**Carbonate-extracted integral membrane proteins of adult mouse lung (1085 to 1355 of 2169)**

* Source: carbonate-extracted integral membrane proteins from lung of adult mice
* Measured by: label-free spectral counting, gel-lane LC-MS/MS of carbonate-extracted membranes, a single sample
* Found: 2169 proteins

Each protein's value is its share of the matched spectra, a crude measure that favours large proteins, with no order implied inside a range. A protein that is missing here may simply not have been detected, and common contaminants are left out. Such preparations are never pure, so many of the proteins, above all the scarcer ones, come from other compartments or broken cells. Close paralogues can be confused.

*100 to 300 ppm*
* Abcb8, Mitochondrial potassium channel ATP-binding subunit; known location: mitochondrion
* Acaa1a, 3-ketoacyl-CoA thiolase A, peroxisomal; known location: peroxisome
* Acadsb, Short/branched chain specific acyl-CoA dehydrogenase, mitochondrial; known location: mitochondrion
* Acbd5, Acyl-CoA-binding domain-containing protein 5; known location: peroxisome
* Acot2, Acyl-coenzyme A thioesterase 2, mitochondrial; known location: mitochondrion
* Acoxl, Acyl-coenzyme A oxidase-like protein
* Acsf2, Medium-chain acyl-CoA ligase ACSF2, mitochondrial; known location: mitochondrion
* Adam9, Disintegrin and metalloproteinase domain-containing protein 9; known location: cell membrane
* Add2, Beta-adducin; known location: cytoplasm and cytoskeleton
* Add3, Gamma-adducin; known location: cytoplasm and cytoskeleton
* Adk, Adenosine kinase; known location: nucleus and cytoplasm
* Agpat1, 1-acyl-sn-glycerol-3-phosphate acyltransferase alpha; known location: endoplasmic reticulum
* Akr1c14, 3-alpha-hydroxysteroid dehydrogenase type 1
* Aldh9a1, 4-trimethylaminobutyraldehyde dehydrogenase; known location: cytoplasm and cytosol
* Alg5, Dolichyl-phosphate beta-glucosyltransferase; known location: endoplasmic reticulum
* Alg9, Alpha-1,2-mannosyltransferase ALG9; known location: endoplasmic reticulum
* Ap1g1, AP-1 complex subunit gamma-1; known location: Golgi and cytoplasmic vesicle
* Apoo, MICOS complex subunit Mic26; known location: mitochondrion and endoplasmic reticulum
* Arpc3, Actin-related protein 2/3 complex subunit 3; known location: cytoplasm and cytoskeleton
* Arrb1, Beta-arrestin-1; known location: cytoplasm and nucleus
* Atic, Bifunctional purine biosynthesis protein ATIC; known location: cytoplasm and cytosol
* Atp11c, Phospholipid-transporting ATPase 11C; known location: cell membrane and endoplasmic reticulum
* Atp1a2, Sodium/potassium-transporting ATPase subunit alpha-2; known location: membrane and cell membrane
* Atp6ap1, V-type proton ATPase subunit S1; known location: endoplasmic reticulum and cytoplasmic vesicle
* Atp6v1e1, V-type proton ATPase subunit E 1; known location: apical cell membrane and cytoplasmic vesicle
* Atp6v1h, V-type proton ATPase subunit H; known location: cytoplasmic vesicle and clathrin-coated vesicle membrane
* Bin2, Bridging integrator 2; known location: cytoplasm and cell projection
* Bnip1, Vesicle transport protein SEC20; known location: endoplasmic reticulum and mitochondrion
* Bpgm, Bisphosphoglycerate mutase
* Bst2, Bone marrow stromal antigen 2; known location: Golgi and cell membrane
* C2cd2l, Phospholipid transfer protein C2CD2L; known location: endoplasmic reticulum and cell membrane
* C4b, Complement C4-B; known location: secreted and cell surface
* Ca14, Carbonic anhydrase 14; known location: membrane
* Camk2d, Calcium/calmodulin-dependent protein kinase type II subunit delta; known location: cell membrane and sarcolemma
* Carmil1, F-actin-uncapping protein LRRC16A; known location: cytoplasm and cytoskeleton
* Cavin3, Caveolae-associated protein 3; known location: cytoplasm and cytosol
* Ccdc127, Coiled-coil domain-containing protein 127
* Ccdc51, Mitochondrial potassium channel; known location: mitochondrion
* Cd14, Monocyte differentiation antigen CD14; known location: cell membrane and secreted
* Cd48, CD48 antigen; known location: cell membrane and membrane raft
* Cd9, CD9 antigen; known location: cell membrane and membrane
* Cdebp, Amyloid beta precursor like protein 2
* Cdk5rap3, CDK5 regulatory subunit-associated protein 3; known location: endoplasmic reticulum and cytoplasm
* Ces2g, Carboxylic ester hydrolase
* Cisd2, CDGSH iron-sulfur domain-containing protein 2; known location: endoplasmic reticulum and mitochondrion
* Ckb, Creatine kinase B-type; known location: cytoplasm and cytosol
* Cldn5, Claudin-5; known location: cell junction and tight junction
* Clec2d, C-type lectin domain family 2 member D; known location: cell membrane
* Clic1, Chloride intracellular channel protein 1; known location: nucleus and cytoplasm
* Colec12, Collectin-12; known location: membrane
* Comtd1, Catechol O-methyltransferase domain-containing protein 1; known location: membrane
* Coro1b, Coronin-1B; known location: cytoplasm and cytoskeleton
* Ctsd, Cathepsin D; known location: lysosome and melanosome
* Cyba, Cytochrome b-245 light chain; known location: cell membrane
* Cybc1, Cytochrome b-245 chaperone 1; known location: endoplasmic reticulum
* Cycs, Cytochrome c, somatic; known location: mitochondrion
* Dad1, Dolichyl-diphosphooligosaccharide--protein glycosyltransferase subunit DAD1; known location: endoplasmic reticulum
* Dag1, Dystroglycan 1; known location: secreted and extracellular space
* Dctn1, Dynactin subunit 1; known location: cytoplasm and cytoskeleton
* Decr1, 2,4-dienoyl-CoA reductase [(3E)-enoyl-CoA-producing], mitochondrial; known location: mitochondrion
* Derl1, Derlin-1; known location: endoplasmic reticulum
* Dhrs3, Short-chain dehydrogenase/reductase 3; known location: membrane
* Dipk2a, Divergent protein kinase domain 2A; known location: Golgi and cytoplasmic vesicle
* Dnajb12, DnaJ homolog subfamily B member 12; known location: endoplasmic reticulum and nucleus
* Dnajc1, DnaJ homolog subfamily C member 1; known location: endoplasmic reticulum and nucleus
* Dnajc13, DnaJ heat shock protein family (Hsp40) member C13
* Dnajc3, DnaJ homolog subfamily C member 3; known location: endoplasmic reticulum
* Dync1li2, Cytoplasmic dynein 1 light intermediate chain 2; known location: cytoplasm and cytoskeleton
* Dysf, Dysferlin; known location: cell membrane and sarcolemma
* Ech1, Delta(3,5)-Delta(2,4)-dienoyl-CoA isomerase, mitochondrial; known location: mitochondrion and peroxisome
* Egfr, Epidermal growth factor receptor; known location: cell membrane and endoplasmic reticulum
* Emb, Embigin; known location: cell membrane and synapse
* Emc8, ER membrane protein complex subunit 8; known location: endoplasmic reticulum
* Enpp4, Bis(5'-adenosyl)-triphosphatase enpp4; known location: cell membrane
* Erlin1, Erlin-1; known location: endoplasmic reticulum
* Ermap, Erythroid membrane-associated protein; known location: cell membrane and cytoplasm
* Etfa, Electron transfer flavoprotein subunit alpha, mitochondrial; known location: mitochondrion
* Exoc1, Exocyst complex component 1; known location: midbody and midbody ring
* Fam3c, Protein FAM3C; known location: secreted and cytoplasmic vesicle
* Far1, Fatty acyl-CoA reductase 1; known location: peroxisome
* Fbln5, Fibulin-5; known location: secreted and extracellular space
* Fbxl20, F-box/LRR-repeat protein 20; known location: cytoplasm
* Fcgrt, IgG receptor FcRn large subunit p51; known location: cell membrane and endosome membrane
* Fech, Ferrochelatase, mitochondrial; known location: mitochondrion
* Flii, Protein flightless-1 homolog; known location: nucleus and cytoplasm
* Fmnl1, Formin-like protein 1; known location: cytoplasm and cell membrane
* Fndc3a, Fibronectin type-III domain-containing protein 3A; known location: Golgi
* Gbp2, Guanylate-binding protein 2; known location: cytoplasmic vesicle membrane and Golgi
* Gc, Vitamin D-binding protein; known location: secreted
* Glipr2, Golgi-associated plant pathogenesis-related protein 1; known location: Golgi
* Gnai1, Guanine nucleotide-binding protein G(i) subunit alpha-1; known location: nucleus and cytoplasm
* Golm1, Golgi membrane protein 1; known location: Golgi
* Gosr2, Golgi SNAP receptor complex member 2; known location: Golgi and endoplasmic reticulum
* Gpc4, Glypican-4; known location: cell membrane and secreted
* Gsr, Glutathione reductase, mitochondrial; known location: mitochondrion and cytoplasm
* Gstm2, Glutathione S-transferase Mu 2; known location: cytoplasm
* Gsto1, Glutathione S-transferase omega-1; known location: cytoplasm and cytosol
* H1-2, Histone H1.2; known location: nucleus and chromosome
* H2-Aa, H-2 class II histocompatibility antigen, A-B alpha chain; known location: membrane
* H2-DMb2, Histocompatibility 2, class II, locus Mb2
* H2-Eb1, H-2 class II histocompatibility antigen, E-B beta chain; known location: membrane
* H2-T23, H-2 class I histocompatibility antigen, D-37 alpha chain; known location: membrane
* H2az1, Histone H2A.Z; known location: nucleus and chromosome
* H3c2, Histone H3.2; known location: nucleus and chromosome
* Hbb-b2, Hemoglobin subunit beta-2
* Hnrnpk, Heterogeneous nuclear ribonucleoprotein K; known location: cytoplasm and nucleus
* Hnrnpm, Heterogeneous nuclear ribonucleoprotein M; known location: nucleus
* Hs2st1, Heparan sulfate 2-O-sulfotransferase 1; known location: Golgi
* Hvcn1, Voltage-gated hydrogen channel 1; known location: cell membrane and apical cell membrane
* Hyal2, Hyaluronidase-2; known location: cell membrane
* Idh3b, Isocitrate dehydrogenase
* Ifitm3, Interferon-induced transmembrane protein 3; known location: cell membrane and late endosome membrane
* Igf1r, Insulin-like growth factor 1 receptor; known location: cell membrane
* Il6st, Interleukin-6 receptor subunit beta; known location: cell membrane
* Itga5, Integrin alpha-5; known location: cell membrane and cell junction
* Lamp1, Lysosome-associated membrane glycoprotein 1; known location: lysosome and endosome membrane
* Lamtor3, Ragulator complex protein LAMTOR3; known location: late endosome membrane
* Lasp1, LIM and SH3 domain protein 1; known location: cytoplasm and cell cortex
* Letmd1, LETM1 domain-containing protein 1; known location: mitochondrion and nucleus
* Llgl2, LLGL scribble cell polarity complex component 2; known location: cytoplasm
* Lmf1, Lipase maturation factor 1; known location: endoplasmic reticulum
* Lnpk, Endoplasmic reticulum junction formation protein lunapark; known location: endoplasmic reticulum
* Lpgat1, Acyl-CoA:lysophosphatidylglycerol acyltransferase 1; known location: endoplasmic reticulum
* Lrpprc, Leucine-rich PPR motif-containing protein, mitochondrial; known location: mitochondrion and nucleus
* Lrrc57, Leucine-rich repeat-containing protein 57; known location: membrane
* Mapk1, Mitogen-activated protein kinase 1; known location: cytoplasm and cytoskeleton
* Mboat7, Membrane-bound acylglycerophosphatidylinositol O-acyltransferase MBOAT7; known location: endoplasmic reticulum
* Mcemp1, Mast cell-expressed membrane protein 1; known location: membrane
* Mfn2, Mitofusin-2; known location: mitochondrion
* Mgll, Monoglyceride lipase; known location: cytoplasm and cytosol
* Mmp9, Matrix metalloproteinase-9; known location: secreted and extracellular space
* Mpz, Myelin protein P0; known location: cell membrane
* Mtnd5, NADH-ubiquinone oxidoreductase chain 5; known location: mitochondrion
* Mxra8, Matrix remodeling-associated protein 8; known location: cell membrane and cell junction
* Myct1, Myc target protein 1; known location: nucleus
* Naalad2, N-acetylated-alpha-linked acidic dipeptidase 2; known location: cell membrane
* Napsa, Napsin-A; known location: secreted
* Nbas, Neuroblastoma amplified sequence
* Ncstn, Nicastrin; known location: membrane and cytoplasmic vesicle membrane
* Ndufa12, NADH dehydrogenase [ubiquinone] 1 alpha subcomplex subunit 12; known location: mitochondrion
* Ndufa2, NADH dehydrogenase [ubiquinone] 1 alpha subcomplex subunit 2; known location: mitochondrion
* Ndufa5, NADH dehydrogenase [ubiquinone] 1 alpha subcomplex subunit 5; known location: mitochondrion
* Ndufa6, NADH dehydrogenase [ubiquinone] 1 alpha subcomplex subunit 6; known location: mitochondrion
* Ndufaf2, NADH dehydrogenase [ubiquinone] 1 alpha subcomplex assembly factor 2; known location: mitochondrion
* Ndufb11, NADH dehydrogenase [ubiquinone] 1 beta subcomplex subunit 11, mitochondrial; known location: mitochondrion
* Ndufb4, NADH dehydrogenase [ubiquinone] 1 beta subcomplex subunit 4; known location: mitochondrion
* Ndufb5, NADH dehydrogenase [ubiquinone] 1 beta subcomplex subunit 5, mitochondrial; known location: mitochondrion
* Ndufb6, NADH dehydrogenase [ubiquinone] 1 beta subcomplex subunit 6; known location: mitochondrion
* Ndufc2, NADH dehydrogenase [ubiquinone] 1 subunit C2; known location: mitochondrion
* Ndufs6, NADH dehydrogenase [ubiquinone] iron-sulfur protein 6, mitochondrial; known location: mitochondrion
* Nherf1, Na(+)/H(+) exchange regulatory cofactor NHE-RF1; known location: cytoplasm and apical cell membrane
* Nipsnap1, Protein NipSnap homolog 1; known location: mitochondrion
* Nme1, Nucleoside diphosphate kinase A; known location: cytoplasm and nucleus
* Npepps, Puromycin-sensitive aminopeptidase; known location: cytoplasm and cytosol
* Npr3, Atrial natriuretic peptide receptor 3; known location: cell membrane
* Nup210, Nuclear pore membrane glycoprotein 210; known location: nucleus and nuclear pore complex
* P2rx4, P2X purinoceptor 4; known location: cell membrane and lysosome
* Pafah1b1, Platelet-activating factor acetylhydrolase IB subunit beta; known location: cytoplasm and cytoskeleton
* Paics, Bifunctional phosphoribosylaminoimidazole carboxylase/phosphoribosylaminoimidazole succinocarboxamide synthetase
* Parl, Presenilin-associated rhomboid-like protein, mitochondrial; known location: mitochondrion and nucleus
* Pccb, Propionyl-CoA carboxylase beta chain, mitochondrial; known location: mitochondrion
* Pcyox1l, Prenylcysteine oxidase 1-like; known location: secreted
* Pcyt1a, Choline-phosphate cytidylyltransferase A; known location: cytoplasm and cytosol
* Pdlim2, PDZ and LIM domain protein 2; known location: cytoplasm and cytoskeleton
* Pdzd8, PDZ domain-containing protein 8; known location: endoplasmic reticulum
* Pex16, Peroxisomal membrane protein PEX16; known location: peroxisome
* Pfkl, ATP-dependent 6-phosphofructokinase, liver type; known location: cytoplasm
* Pip4p1, Type 1 phosphatidylinositol 4,5-bisphosphate 4-phosphatase; known location: late endosome membrane and lysosome
* Pitpna, Phosphatidylinositol transfer protein alpha isoform; known location: cytoplasm and nucleus
* Plcb3, 1-phosphatidylinositol 4,5-bisphosphate phosphodiesterase beta-3; known location: cytoplasm and membrane
* Pld1, Phospholipase D1; known location: cytoplasm and perinuclear region
* Plin1, Perilipin-1; known location: endoplasmic reticulum and lipid droplet
* Pltp, Phospholipid transfer protein; known location: secreted and nucleus
* Plxdc2, Plexin domain-containing protein 2; known location: membrane
* Pm20d1, N-fatty-acyl-amino acid synthase/hydrolase PM20D1; known location: secreted
* Pnp, Purine nucleoside phosphorylase; known location: cytoplasm
* Ppib, Peptidyl-prolyl cis-trans isomerase B; known location: endoplasmic reticulum and melanosome
* Ppox, Protoporphyrinogen oxidase; known location: mitochondrion
* Ppp2cb, Serine/threonine-protein phosphatase 2A catalytic subunit beta isoform; known location: cytoplasm and nucleus
* Ppt1, Palmitoyl-protein thioesterase 1; known location: lysosome and secreted
* Prdx3, Thioredoxin-dependent peroxide reductase, mitochondrial; known location: mitochondrion and cytoplasm
* Psma1, Proteasome subunit alpha type-1; known location: cytoplasm and nucleus
* Psma2, Proteasome subunit alpha type-2; known location: cytoplasm and nucleus
* Psma6, Proteasome subunit alpha type-6; known location: cytoplasm and nucleus
* Psmc4, 26S proteasome regulatory subunit 6B; known location: cytoplasm and nucleus
* Psmd3, 26S proteasome non-ATPase regulatory subunit 3
* Psme1, Proteasome activator complex subunit 1
* Psme2, Proteasome activator complex subunit 2
* Ptprb, Receptor-type tyrosine-protein phosphatase beta; known location: membrane
* Ptprg, Receptor-type tyrosine-protein phosphatase gamma; known location: membrane
* Ptprj, Receptor-type tyrosine-protein phosphatase eta; known location: cell membrane and cell projection
* Ptprm, Receptor-type tyrosine-protein phosphatase mu; known location: cell membrane
* Ptrh2, Peptidyl-tRNA hydrolase 2, mitochondrial; known location: mitochondrion
* Pttg1ip, Pituitary tumor-transforming gene 1 protein-interacting protein; known location: cell membrane and cytoplasm
* Pxmp4, Peroxisomal membrane protein 4; known location: peroxisome
* Rab22a, Ras-related protein Rab-22A; known location: endosome membrane and cell membrane
* Rab24, Ras-related protein Rab-24; known location: cytoplasm and cytosol
* Rab4b, Ras-related protein Rab-4B; known location: cell membrane and early endosome membrane
* Rab8b, Ras-related protein Rab-8B; known location: cell membrane and cytoplasmic vesicle
* Rac2, Ras-related C3 botulinum toxin substrate 2; known location: cytoplasm and membrane
* Rack1, Small ribosomal subunit protein RACK1; known location: cell membrane and cytoplasm
* Ralb, Ras-related protein Ral-B; known location: cell membrane and midbody
* Ran, GTP-binding nuclear protein Ran; known location: nucleus and cytoplasm
* Rap1a, Ras-related protein Rap-1A; known location: cell membrane and cell junction
* Rdh14, Retinol dehydrogenase 14
* Rer1, Protein RER1; known location: Golgi
* Rhob, Rho-related GTP-binding protein RhoB; known location: late endosome membrane and cell membrane
* Rpl10a, Large ribosomal subunit protein uL1; known location: cytoplasm
* Rpl13a, Large ribosomal subunit protein uL13; known location: cytoplasm
* Rpl14, Large ribosomal subunit protein eL14; known location: cytoplasm
* Rpl15, Large ribosomal subunit protein eL15; known location: cytoplasm
* Rpl17, Large ribosomal subunit protein uL22; known location: cytoplasm
* Rpl18, Large ribosomal subunit protein eL18; known location: cytoplasm and cytosol
* Rpl18a, Large ribosomal subunit protein eL20; known location: cytoplasm
* Rpl24, Large ribosomal subunit protein eL24; known location: cytoplasm
* Rpl26, Large ribosomal subunit protein uL24; known location: cytoplasm
* Rpl32, Large ribosomal subunit protein eL32; known location: cytoplasm
* Rpl9, Large ribosomal subunit protein uL6; known location: cytoplasm
* Rps11, Small ribosomal subunit protein uS17; known location: cytoplasm and nucleus
* Rps16, Small ribosomal subunit protein uS9; known location: cytoplasm and nucleus
* Rps2, Small ribosomal subunit protein uS5; known location: cytoplasm and nucleus
* Rps3, Small ribosomal subunit protein uS3; known location: cytoplasm and nucleus
* Rps6, Small ribosomal subunit protein eS6; known location: cytoplasm and nucleus
* Rps8, Small ribosomal subunit protein eS8; known location: cytoplasm and membrane
* Rras2, Ras-related protein R-Ras2; known location: cell membrane and Golgi
* Rtn3, Reticulon-3; known location: endoplasmic reticulum and Golgi
* S100a9, Protein S100-A9; known location: secreted and cytoplasm
* Sars1, Serine--tRNA ligase, cytoplasmic; known location: cytoplasm and nucleus
* Scrib, Protein scribble homolog; known location: cell membrane and cell junction
* Sec23a, Protein transport protein Sec23A; known location: cytoplasmic vesicle and copii-coated vesicle membrane
* Serpina1b, Alpha-1-antitrypsin 1-2; known location: secreted
* Serpinb6b, NK13
* Sgcd, Delta-sarcoglycan; known location: cell membrane and sarcolemma
* Slc12a4, Solute carrier family 12 member 4; known location: cell membrane
* Slc12a6, Solute carrier family 12 member 6; known location: cell membrane and basolateral cell membrane
* Slc12a9, Solute carrier family 12 member 9; known location: cell membrane and lysosome
* Slc25a45, Solute carrier family 25 member 45; known location: mitochondrion
* Slc25a46, Mitochondrial outer membrane protein SLC25A46; known location: mitochondrion
* Slc30a1, Proton-coupled zinc antiporter SLC30A1; known location: cell membrane and basolateral cell membrane
* Slc33a1, Acetyl-coenzyme A transporter 1; known location: endoplasmic reticulum
* Slc9a1, Sodium/hydrogen exchanger 1; known location: cell membrane and basolateral cell membrane
* Sorbs3, Vinexin; known location: cell junction and focal adhesion
* Sorl1, Sortilin-related receptor; known location: Golgi and endosome membrane
* Spcs3, Signal peptidase complex subunit 3; known location: endoplasmic reticulum
* Steap3, Metalloreductase STEAP3; known location: endosome membrane
* Stx8, Syntaxin-8; known location: membrane
* Tamm41, Phosphatidate cytidylyltransferase, mitochondrial; known location: mitochondrion
* Timm29, Mitochondrial import inner membrane translocase subunit Tim29; known location: mitochondrion
* Tmem109, Voltage-gated monoatomic cation channel TMEM109; known location: nucleus and endoplasmic reticulum
* Tmem176b, Transmembrane protein 176B; known location: nucleus
* Tmem245, Transmembrane protein 245; known location: membrane
* Tmem33, Transmembrane protein 33; known location: endoplasmic reticulum and melanosome
* Tmem38b, Trimeric intracellular cation channel type B; known location: endoplasmic reticulum
* Tmod1, Tropomodulin-1; known location: cytoplasm and cytoskeleton
* Tomm20, Mitochondrial import receptor subunit TOM20 homolog; known location: mitochondrion
* Tomm22, Mitochondrial import receptor subunit TOM22 homolog; known location: mitochondrion
* Tor1aip1, Torsin-1A-interacting protein 1; known location: nucleus
* Tor1aip2, Torsin-1A-interacting protein 2; known location: endoplasmic reticulum and nucleus
* Tpm1, Tropomyosin alpha-1 chain; known location: cytoplasm and cytoskeleton
* Tpp1, Tripeptidyl-peptidase 1; known location: lysosome and melanosome
* Tppp3, Tubulin polymerization-promoting protein family member 3; known location: cytoplasm and cytoskeleton
* Tram1, Translocating chain-associated membrane protein 1; known location: endoplasmic reticulum
* Tspan7, Tetraspanin-7; known location: membrane
* Tst, Thiosulfate sulfurtransferase; known location: mitochondrion
* Unc93b1, Protein unc-93 homolog B1; known location: endoplasmic reticulum and endosome
* Use1, Vesicle transport protein USE1; known location: endoplasmic reticulum
* Vcam1, Vascular cell adhesion protein 1; known location: cell membrane and secreted
* Vmp1, Vacuole membrane protein 1; known location: endoplasmic reticulum and cell membrane
* Vnn1, Pantetheinase; known location: cell membrane
* Wfs1, Wolframin; known location: endoplasmic reticulum and cytoplasmic vesicle
* Zfpl1, Zinc finger protein-like 1; known location: Golgi